## LOC123093111 – serine--tRNA ligase, Triticum aestivum

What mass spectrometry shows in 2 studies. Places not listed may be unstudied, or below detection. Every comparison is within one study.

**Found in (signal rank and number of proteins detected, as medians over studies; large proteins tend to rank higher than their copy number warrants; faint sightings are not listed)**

root; #670 of 6100 (1 study)
leaf; #1600 of 4100 (1 study)

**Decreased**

leaves of hydroponically grown wheat seedlings (cultivar Leningradskaya 6); drought (20% PEG-6000, 8 days) vs control: 1.5× (n=3)